GTP-binding protein Rheb (Rheb), Rattus norvegicus

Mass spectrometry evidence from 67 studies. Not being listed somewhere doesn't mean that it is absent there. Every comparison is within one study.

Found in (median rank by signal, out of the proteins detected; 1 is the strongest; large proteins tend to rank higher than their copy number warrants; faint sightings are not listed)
- medial prefrontal cortex	#450 of 4500 (1 study)
- lateral septum	#470 of 3800 (1 study)
- cerebral cortex	#610 of 3900 (1 study)
- nucleus accumbens	#1300 of 5900 (2 studies, 770 to 1800)
- brain	#980 of 3300 (5 studies, 800 to 2300)
- INS-1E cells	#1400 of 6300 (2 studies)
- neurointermediate lobe of pituitary	#1500 of 7400 (2 studies, 1300 to 1700)
- oligodendrocyte precursor cells	#1100 of 3400 (1 study)
- kidney tubules	#1500 of 5900 (1 study)
- trigeminal ganglion	#1300 of 4800 (1 study)
- PC12 cells	#1200 of 3600 (3 studies, 1000 to 1300)
- hippocampus	#1300 of 4400 (9 studies, middle half 1200 to 1800)
- frontal cortex	#1600 of 5800 (2 studies, 1200 to 2000)
- spinal cord	#1600 of 5500 (4 studies, 860 to 1900)
- cortical neurons	#1200 of 3300 (2 studies, 950 to 1500)
- primitive heart tube	#1800 of 7100 (1 study)
- NR8383 cells	#1700 of 6000 (1 study)
- medial amygdala	#1500 of 4500 (1 study)
- prostate	#1500 of 3900 (1 study)
- heart primordium	#2100 of 7200 (1 study)
- RCS cells	#1500 of 3400 (1 study)
- submandibular gland	#1800 of 4700 (1 study)
- liver	#1700 of 4100 (5 studies, 1400 to 2900)
- glomerulus	#2100 of 6200 (1 study)
- bone marrow mesenchymal stromal cells	#2300 of 7300 (1 study)
- urine	#1200 of 1900 (1 study)
- Sertoli cells	#1900 of 4400 (1 study)
- testis	#1500 of 2900 (3 studies, 1300 to 3200)
- cardiomyocytes	#1900 of 4700 (2 studies, 1600 to 2300)
- cultured neuronal cells	#2300 of 6300 (1 study)
- R28 cells	#1900 of 4200 (1 study)
- spleen	#1600 of 2600 (1 study)
- spermatids	#2000 of 4200 (1 study)
- kidney	#2200 of 5100 (5 studies, 1500 to 2700)
- lung	#2200 of 5100 (3 studies, 1100 to 2600)
- spermatocytes	#2100 of 4300 (1 study)
- atrial cardiomyocytes	#2200 of 4400 (1 study)
- cerebellum molecular layer	#2400 of 5100 (1 study)
- heart	#2200 of 4500 (6 studies, 1700 to 2600)
- INS-1 832/13 cells	#1900 of 3200 (1 study)
- heart left ventricle	#2100 of 3600 (2 studies)
- neocortex	#2100 of 3300 (1 study)
- astrocytes	#2300 of 3700 (1 study)
- cerebellar white matter	#2700 of 4900 (1 study)
- right ventricle	#3000 of 5300 (1 study)
- INS-1 cells	#2900 of 5000 (1 study)
- left atrium	#3500 of 5600 (1 study)
- right atrium	#3700 of 5700 (1 study)
- left ventricle	#3600 of 5400 (1 study)

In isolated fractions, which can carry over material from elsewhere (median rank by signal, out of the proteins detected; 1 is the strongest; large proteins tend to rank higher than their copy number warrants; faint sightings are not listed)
- INS-1E cells, cytoplasm	#1200 of 6800 (1 study)
- frontal cortex, synaptosomes	#1900 of 6700 (1 study)

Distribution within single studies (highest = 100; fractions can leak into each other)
- brain 100, lung 37, testis 35, kidney 24, down to heart 13
- fractions of INS-1E cells: cytoplasm 100, whole 71, membranes 9, nucleus 6

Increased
- ATG5 knockout vs wild type [rat PC12 cells (total cell lysate)]: 1.5x (n=3)

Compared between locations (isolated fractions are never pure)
- synaptic vesicle fraction vs synaptosome fraction [Rattus norvegicus brain]: 6x lower (n=3)
- defect callus with scaffold vs contralateral bone, diabetic rats, 21 days [femoral bone tissue of rats]: 1.4x lower (n=4)
- membrane fraction vs total lysate [Rattus norvegicus INS-1E cells]: 9.1x lower (n=3)
- nucleus vs total lysate [Rattus norvegicus INS-1E cells]: 9.9x lower (n=3)
- liver vs brain [Rattus norvegicus]: 6.6x lower (n=8, technical repeats)